== Far upstream element-binding protein 1 (FUBP1) in Homo sapiens [Q96AE4] (entries 1 to 296 of 1184) ==

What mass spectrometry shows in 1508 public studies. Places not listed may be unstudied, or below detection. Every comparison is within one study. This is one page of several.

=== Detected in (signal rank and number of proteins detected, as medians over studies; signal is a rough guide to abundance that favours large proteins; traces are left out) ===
cortical plate  rank 44 of 2600 (1 study)
stem cell-derived islets  rank 65 of 4700 (1 study)
MD55A3 cells  rank 110 of 7700 (1 study)
neural stem cells  rank 150 of 8400 (2 studies, 73 to 220)
BeWo b30 cells  rank 100 of 4000 (1 study)
medulloblastoma  rank 150 of 7700 (2 studies, 130 to 160)
D283 Med cells  rank 170 of 9600 (1 study)
ventricular zone  rank 91 of 2600 (1 study)
Flp-In T-REx 293 cells  rank 170 of 8300 (1 study)
RC-K8 cells  rank 170 of 7800 (1 study)
medulloblastoma tumor  rank 170 of 8300 (1 study)
hESC-derived organoids  rank 160 of 7200 (1 study)
TEX cells  rank 160 of 6800 (1 study)
NCI-H23 cells  rank 150 of 5400 (2 studies, 100 to 190)
telencephalic organoids  rank 160 of 5900 (1 study)
IMR-32 cells  rank 120 of 3200 (1 study)
neural stem cell spheroids  rank 110 of 2600 (1 study)
SW480 and SW620 cells  rank 130 of 3700 (1 study)
OVCAR-3 cells  rank 190 of 7300 (3 studies, 130 to 400)
double-positive cells  rank 170 of 5800 (1 study)
neurons  rank 170 of 5800 (1 study)
A2780 cells  rank 180 of 6100 (4 studies, 89 to 490)
OV81.2 cells  rank 190 of 7200 (1 study)
iPSC-derived neural cells  rank 210 of 8300 (1 study)
neural progenitor cells  rank 170 of 5700 (5 studies, 86 to 220)
Burkitt lymphoma tumor  rank 160 of 4900 (1 study)
pericytes (Homo sapiens with Severe acute respiratory syndrome coronavirus 2)  rank 200 of 6500 (1 study)
HEK293A cells  rank 160 of 4400 (1 study)
iPSC-derived neural stem cells (Homo sapiens with Dengue virus)  rank 96 of 1500 (1 study)
MOLT-4 cells  rank 190 of 5600 (2 studies, 100 to 270)
peripheral blood leukocytes  rank 160 of 4100 (1 study)
NT2 cells  rank 200 of 6100 (2 studies, 120 to 280)
KARPAS-45 cells  rank 150 of 3400 (1 study)
iPSC-derived neuronal cells  rank 220 of 7600 (1 study)
U1 cells (Homo sapiens with Human immunodeficiency virus 1)  rank 200 of 6400 (1 study)
osteosarcoma cells  rank 220 of 7100 (1 study)
pericytes (Homo sapiens with Human immunodeficiency virus 1 with Severe acute respiratory syndrome coronavirus 2)  rank 210 of 6500 (1 study)
chronic lymphocytic leukemia cells  rank 160 of 3800 (3 studies, 120 to 270)
embryonic stem cells  rank 220 of 7100 (6 studies, 120 to 500)
thymus  rank 140 of 3100 (1 study)
HUVEC-CS cells  rank 200 of 5900 (1 study)
NALM-6 cells  rank 240 of 8100 (1 study)
SH-SY5Y cells  rank 220 of 7100 (16 studies, middle half 160 to 270)
frontal lobe  rank 140 of 3000 (1 study)
KYSE-270 cells  rank 240 of 8300 (1 study)
VL-17A cells  rank 210 of 6100 (1 study)
Merkel cell carcinoma xenograft tumor (Homo sapiens with Mus musculus)  rank 280 of 11000 (1 study)
1321N1 cells  rank 280 of 11000 (1 study)
pluripotent stem cell-derived neurons  rank 170 of 4100 (1 study)
iPSC-derived dopaminergic neurons  rank 260 of 8800 (1 study)
A549-ACE2 cells  rank 210 of 5700 (3 studies, 170 to 390)
A549-ACE2 cells (Homo sapiens with Severe acute respiratory syndrome coronavirus 2)  rank 210 of 5700 (3 studies, 150 to 380)
astrocytes (Homo sapiens with Human immunodeficiency virus 1 with Severe acute respiratory syndrome coronavirus 2)  rank 210 of 5600 (1 study)
WM-266-4 cells  rank 140 of 2500 (1 study)
H9 embryonic stem cells  rank 190 of 4600 (1 study)
spleen  rank 160 of 3200 (1 study)
A431/CCKBR cells  rank 170 of 3500 (1 study)
gastric cancer cell lines  rank 250 of 7500 (1 study)
HPB-ALL cells  rank 160 of 3200 (1 study)
ABC-1 cells  rank 170 of 3300 (1 study)
tumor  rank 230 of 6200 (1 study)
lymphoblastoid cells  rank 170 of 3600 (2 studies, 130 to 220)
SET-2 cells  rank 220 of 5900 (1 study)
A549-ACE2 cells (Homo sapiens with Severe acute respiratory syndrome-related coronavirus)  rank 220 of 5700 (1 study)
SCC13 cells  rank 200 of 4400 (1 study)
RERF-LC-KJ cells  rank 170 of 3300 (1 study)
LP-1 cells  rank 270 of 8100 (1 study)
MDA-MB-468 cells  rank 220 of 5600 (5 studies, 150 to 680)
LM3 cells  rank 220 of 5300 (1 study)
brain organoids (Homo sapiens with Oropouche virus)  rank 220 of 5200 (1 study)
Patu-T cells  rank 160 of 2800 (1 study)
OCI-Ly1 cells  rank 270 of 7900 (1 study)
92-1 cells  rank 160 of 2900 (1 study)
SU.86.86 cells  rank 270 of 7900 (1 study)
MFM223 and MDA-MB-231 cells  rank 250 of 6900 (1 study)
OV231 cells  rank 260 of 7200 (1 study)
iPSC-derived podocytes  rank 180 of 3400 (1 study)
regulatory T cells  rank 170 of 3100 (1 study)
H460 cells  rank 210 of 4800 (2 studies, 140 to 290)
PEO1 cells  rank 240 of 6300 (1 study)
H441 cells  rank 270 of 7600 (3 studies, 160 to 420)
Ewing sarcoma cells  rank 270 of 7300 (1 study)
DKFZ-BT40 cells  rank 240 of 5600 (1 study)
urothelial tumor cells  rank 190 of 3700 (1 study)
iPSC-derived neural stem cells  rank 120 of 1500 (1 study)
CD4+ T cells  rank 160 of 2700 (5 studies, 140 to 250)
embryoid bodies  rank 270 of 7200 (1 study)
GSC456 glioblastoma stem cells  rank 270 of 7000 (1 study)
iPSC-derived neural stem cells (Homo sapiens with Zika virus)  rank 120 of 1500 (1 study)
umbilical cord blood  rank 150 of 2200 (1 study)
AC16 cells  rank 260 of 6500 (2 studies, 230 to 290)
VCaP cells  rank 250 of 6300 (2 studies, 250 to 260)
HEK293T cells (Homo sapiens with Human immunodeficiency virus 1)  rank 91 of 800 (1 study)
SK-MEL-147 cells  rank 290 of 8000 (1 study)
aortic smooth muscle cells  rank 240 of 5300 (1 study)
pluripotent stem cells  rank 240 of 5600 (1 study)
cortical organoids  rank 230 of 4800 (5 studies, 200 to 570)
cerebral organoids  rank 240 of 5400 (9 studies, middle half 190 to 390)
CD34+ hematopoietic stem/progenitor cells  rank 280 of 7000 (1 study)
urothelial tumoroids  rank 200 of 3800 (1 study)
memory T cells  rank 250 of 5500 (1 study)
conventional CD4+ T cells  rank 180 of 3000 (1 study)
neuroblastoma cells  rank 130 of 1600 (3 studies, 110 to 210)
MCF7-TR cells  rank 120 of 1300 (1 study)
ERα-CALUX cells  rank 230 of 4700 (1 study)
cholangiocytes  rank 290 of 7500 (1 study)
MAST109 cells  rank 320 of 8700 (1 study)
neural retina  rank 97 of 810 (1 study)
H292 cells  rank 140 of 1700 (1 study)
KG-1a cells  rank 260 of 6000 (1 study)
AGS cells  rank 250 of 5300 (3 studies, 240 to 250)
pancreatic neuroendocrine neoplasm  rank 290 of 7000 (1 study)
OPM-2 cells  rank 310 of 8100 (1 study)
HAP1 cells  rank 290 of 7100 (11 studies, middle half 230 to 350)
naive T cells  rank 250 of 5400 (1 study)
Ewing sarcoma xenograft tumors (Homo sapiens with Mus musculus)  rank 260 of 5600 (1 study)
A549 cells (Homo sapiens with Simian adenovirus Y25 with Severe acute respiratory syndrome coronavirus 2)  rank 280 of 6400 (1 study)
SEM cells  rank 310 of 8100 (1 study)
JHOC-5 cells  rank 290 of 6900 (2 studies, 220 to 360)
NCI-H1650 cells  rank 200 of 3300 (1 study)
MDA-MB-436 cells  rank 140 of 1600 (1 study)
bladder cancer cell lines  rank 240 of 4900 (1 study)
brainstem organoids  rank 190 of 3000 (1 study)
CD4+CCR6+ T cells  rank 250 of 5000 (1 study)
choroid plexus organoids  rank 280 of 6300 (1 study)
CD3+ T cells  rank 200 of 3100 (1 study)
SF188 cells  rank 190 of 2800 (1 study)
astrocytes (Homo sapiens with Severe acute respiratory syndrome coronavirus 2)  rank 270 of 5600 (1 study)
small airway  rank 180 of 2600 (1 study)
HEL cells  rank 270 of 5500 (1 study)
Mast97 cells  rank 340 of 8700 (1 study)
induced neurons  rank 280 of 5900 (5 studies, 130 to 480)
P12-ICHIKAWA cells  rank 210 of 3300 (1 study)
induced pluripotent stem cells  rank 300 of 7000 (20 studies, middle half 200 to 340)
AC16 cells (Homo sapiens with Severe acute respiratory syndrome coronavirus 2)  rank 240 of 4400 (1 study)
pancreatic cancer cell lines  rank 220 of 3500 (1 study)
A375R cells  rank 280 of 5600 (1 study)
trophectoderm-like cells  rank 340 of 8600 (1 study)
PNT1A cells  rank 270 of 5300 (1 study)
NCI-H1568 cells  rank 320 of 7200 (1 study)
giant cell tumor of bone cells  rank 320 of 7000 (1 study)
honeycomb cyst airway  rank 220 of 3500 (1 study)
leukemic stem/progenitor cells  rank 330 of 7800 (1 study)
HK-2 cells (Homo sapiens with Severe acute respiratory syndrome coronavirus 2)  rank 250 of 4300 (1 study)
MKL-1 cells (Homo sapiens with Merkel cell polyomavirus)  rank 240 of 3900 (1 study)
B cells  rank 200 of 2900 (3 studies, 200 to 270)
SK-N-BE(2) cells  rank 310 of 6600 (2 studies, 270 to 340)
BLM cells  rank 330 of 7700 (1 study)
LS180 cells  rank 400 of 11000 (1 study)
NLF cells  rank 230 of 3600 (1 study)
WaGa cells (Homo sapiens with Merkel cell polyomavirus)  rank 250 of 4200 (1 study)
mobilized peripheral blood CD34+ cells  rank 350 of 8300 (1 study)
NBL-S cells  rank 240 of 3900 (1 study)
KG-1 cells  rank 300 of 6000 (1 study)
dermal microvascular endothelial cells  rank 320 of 6700 (2 studies, 200 to 440)
SK-N-BE(2) cells (Homo sapiens with Human alphaherpesvirus 3)  rank 290 of 5600 (1 study)
Huh7 cells (Homo sapiens with SARS coronavirus)  rank 310 of 6500 (1 study)
DKFZ-BT66 cells  rank 300 of 5700 (1 study)
lymphoma cell lines  rank 380 of 9100 (1 study)
SD-1 cells  rank 300 of 5700 (1 study)
A431 cells  rank 310 of 6200 (4 studies, 69 to 430)
SW620 cells  rank 280 of 5000 (6 studies, 160 to 430)
JJN-3 cells  rank 370 of 8400 (1 study)
KCNR cells  rank 380 of 8700 (1 study)
SW480 cells  rank 320 of 6500 (9 studies, middle half 290 to 440)
fibroblasts (Homo sapiens with Murine respirovirus)  rank 350 of 7300 (1 study)
CCRF-CEM cells  rank 240 of 3600 (1 study)
iPSC-derived astrocytes (Homo sapiens with JC polyomavirus)  rank 350 of 7600 (1 study)
ALL-SIL cells  rank 230 of 3300 (1 study)
T cells  rank 250 of 3700 (7 studies, 170 to 600)
HSC-6 cells  rank 240 of 3200 (1 study)
luminal progenitor cells  rank 320 of 5800 (1 study)
KBM-7 cells  rank 360 of 7500 (1 study)
LOUCY cells  rank 250 of 3600 (1 study)
NCI-H292 cells  rank 190 of 2000 (1 study)
NT2-D1 cells  rank 290 of 4800 (1 study)
A549 cells  rank 330 of 6100 (32 studies, middle half 230 to 460)
22Rv1 cells  rank 300 of 5100 (9 studies, middle half 150 to 430)
THP-1 cells (Homo sapiens with Mycobacterium marinum)  rank 230 of 3100 (1 study)
H1299 cells  rank 360 of 7300 (3 studies, 200 to 1200)
HEK293T cells  rank 290 of 4700 (50 studies, middle half 230 to 390)
QBI-293 cells  rank 360 of 7000 (1 study)
BT-549 cells  rank 330 of 5900 (4 studies, 140 to 540)
breast cell lines  rank 210 of 2300 (1 study)
Calu-3 cells  rank 370 of 7400 (2 studies, 370 to 380)
lentoid bodies  rank 400 of 8700 (1 study)
SK-N-BE(2)-C cells  rank 300 of 4700 (1 study)
BJ-5ta cells  rank 350 of 6400 (1 study)
motor cortex  rank 240 of 3000 (1 study)
iPSC-derived cardiomyocyte differentiation culture  rank 290 of 4400 (1 study)
Jurkat cells  rank 310 of 5000 (18 studies, middle half 240 to 430)
naive B cells  rank 250 of 3300 (2 studies, 200 to 300)
PLB-985 cells  rank 340 of 5900 (1 study)
K562 cells  rank 330 of 5900 (24 studies, middle half 290 to 420)
MOLT-16 cells  rank 260 of 3400 (1 study)
neuroepithelial stem cells  rank 250 of 3200 (1 study)
CD8+ CAR-T cells  rank 350 of 6400 (1 study)
colorectal adenoma  rank 320 of 5200 (2 studies, 210 to 430)
MRC-5 cells (Homo sapiens with Simian adenovirus Y25 with Severe acute respiratory syndrome coronavirus 2)  rank 340 of 5900 (1 study)
HL-60 cells  rank 300 of 4600 (6 studies, 160 to 1500)
SIG-M5 cells  rank 340 of 5800 (1 study)
HEK293T cells (Homo sapiens with Human immunodeficiency virus 2)  rank 130 of 820 (1 study)
LNCaP cells  rank 320 of 5000 (8 studies, middle half 290 to 470)
SCC-25 cells  rank 260 of 3300 (1 study)
SW48 cells  rank 260 of 3400 (1 study)
MEL202 R625G-DEG cells  rank 400 of 7900 (1 study)
differentiated neurons  rank 260 of 3200 (1 study)
SK-N-SH cells (Homo sapiens with Severe acute respiratory syndrome coronavirus 2)  rank 310 of 4600 (1 study)
C-28/I2 cells  rank 280 of 3800 (1 study)
Huh1 cells  rank 350 of 5900 (2 studies, 260 to 430)
DAOY cells  rank 350 of 5900 (2 studies, 160 to 540)
THP-1 cells  rank 300 of 4400 (18 studies, middle half 230 to 450)
NB1 cells  rank 420 of 8300 (2 studies, 340 to 490)
OCI-AML5 cells  rank 350 of 5900 (1 study)
SNU-423 cells  rank 380 of 6600 (1 study)
peripheral blood leukemia cells  rank 350 of 5600 (3 studies, 310 to 360)
A549-hACE2 cells  rank 380 of 6700 (1 study)
WM239A cells  rank 390 of 7200 (1 study)
RPMI-8226 cells  rank 320 of 4900 (3 studies, 220 to 930)
HEL92.1.7 cells  rank 360 of 5800 (1 study)
HCT-15 cells  rank 360 of 5900 (2 studies, 46 to 670)
hematopoietic stem cells  rank 280 of 3500 (1 study)
OE33 cells  rank 320 of 4600 (2 studies, 180 to 460)
SUM159PT cells  rank 350 of 5600 (6 studies, 180 to 1100)
MCF7 cells  rank 300 of 4100 (36 studies, middle half 220 to 380)
LS1034 cells  rank 420 of 7900 (1 study)
epithelium overlying fibroblastic foci  rank 240 of 2500 (1 study)
LNCaP AI cells  rank 390 of 6700 (1 study)
A549-hACE2 cells (Homo sapiens with Severe acute respiratory syndrome coronavirus 2)  rank 390 of 6700 (1 study)
UM-UC-3 cells  rank 310 of 4100 (2 studies, 300 to 320)
HD-MB03 cells  rank 310 of 4300 (2 studies, 270 to 350)
lung airway cells  rank 180 of 1500 (1 study)
induced regulatory T cells  rank 280 of 3500 (1 study)
H1688 cells  rank 220 of 2200 (1 study)
RT-112 cells  rank 240 of 2600 (2 studies, 69 to 420)
BT40 cells  rank 330 of 4600 (1 study)
U2OS cells  rank 330 of 4800 (20 studies, middle half 220 to 430)
DU145 cells  rank 380 of 6200 (2 studies, 310 to 460)
cortical neurons  rank 230 of 2200 (1 study)
skin tumor  rank 390 of 6500 (1 study)
Panc-1 cells  rank 360 of 5300 (9 studies, middle half 330 to 400)
nasal epithelium ALI culture  rank 320 of 4300 (1 study)
EA.hy926 cells  rank 440 of 7900 (2 studies, 380 to 490)
PSN1 cells  rank 460 of 8900 (1 study)
OVSAHO cells  rank 350 of 5000 (1 study)
A549 cells (Homo sapiens with Influenza A virus)  rank 420 of 7100 (4 studies, 240 to 590)
HEK293 cells  rank 360 of 5300 (52 studies, middle half 300 to 470)
Ramos cells  rank 330 of 4500 (5 studies, 240 to 630)
Calu-3 cells (Homo sapiens with Severe acute respiratory syndrome coronavirus 2)  rank 430 of 7400 (4 studies, 370 to 810)
CD34+ bone marrow cells  rank 320 of 4100 (1 study)
mammary epithelial and breast cancer cell lines  rank 320 of 4300 (1 study)
SK-MEL-2 cells  rank 400 of 6600 (1 study)
A375 cells  rank 370 of 5500 (15 studies, middle half 300 to 400)
T-ALL cells  rank 350 of 4800 (2 studies, 270 to 420)
HPNE cells  rank 350 of 4900 (1 study)
Mono-Mac-6 cells  rank 390 of 6000 (1 study)
colon cancer cells  rank 390 of 6100 (1 study)
LUHMES cells  rank 350 of 4700 (2 studies, 300 to 390)
iPS cells  rank 290 of 3400 (5 studies, 140 to 320)
iPSC-derived myoblasts  rank 380 of 5700 (1 study)
iPSC-derived endothelial cells  rank 420 of 6700 (1 study)
CD8+ T cells  rank 250 of 2400 (4 studies, 190 to 560)
KM12SM cells  rank 420 of 6700 (1 study)
OECM-1 cells  rank 420 of 6700 (1 study)
ovarian tumor  rank 440 of 7300 (3 studies, 270 to 470)
brain endothelial cells  rank 470 of 8500 (1 study)
differentiated SH-SY5Y cells  rank 190 of 1300 (1 study)
NB4 cells  rank 360 of 4900 (2 studies, 260 to 450)
fibroblasts (Homo sapiens with Human betaherpesvirus 5)  rank 420 of 6900 (1 study)
iPSC-derived retinal pigment epithelium  rank 440 of 7600 (1 study)
Flp-In 293 cells  rank 450 of 7700 (1 study)
AMO-1 cells  rank 320 of 3900 (2 studies, 280 to 360)
HSB-2 cells  rank 300 of 3300 (1 study)
HGEK-16 gingival keratinocytes (Homo sapiens with Aggregatibacter aphrophilus)  rank 300 of 3300 (1 study)
nasal epithelium ALI culture (Homo sapiens with Severe acute respiratory syndrome coronavirus 2)  rank 340 of 4300 (1 study)
HPAF-II cells  rank 270 of 2700 (3 studies, 220 to 290)
H4 neuroglioma cells  rank 300 of 3500 (1 study)
prostate cancer cells  rank 350 of 4500 (4 studies, 150 to 760)
RMG-1 cells  rank 260 of 2500 (1 study)
HaCaT cells (Homo sapiens with Human alphaherpesvirus 1)  rank 400 of 5800 (1 study)
RS4;11 cells  rank 400 of 5800 (1 study)
acute myeloid leukemia cells  rank 340 of 4300 (1 study)
T-REx-293 cells  rank 440 of 7100 (2 studies, 340 to 540)
Huh7 cells (Homo sapiens with Severe acute respiratory syndrome coronavirus 2)  rank 410 of 5900 (2 studies, 240 to 580)
NIH:OVCAR-3 cells  rank 370 of 4900 (1 study)
A-498 cells  rank 390 of 5300 (2 studies)
stem cell-derived cerebral organoids  rank 400 of 5600 (1 study)
pericytes  rank 430 of 6500 (1 study)
Expi293F cells  rank 310 of 3400 (1 study)
transplanted colon organoids  rank 370 of 4700 (1 study)
SU-DIPGXIII cells  rank 270 of 2600 (1 study)
HEK293T cells (Homo sapiens with Severe acute respiratory syndrome coronavirus 2)  rank 390 of 5200 (1 study)
SNU-387 cells  rank 430 of 6300 (2 studies, 380 to 470)
astrocytes  rank 340 of 4000 (3 studies, 220 to 440)
U937 cells  rank 410 of 5800 (5 studies, 350 to 540)
LX-2 cells  rank 460 of 7300 (2 studies, 250 to 670)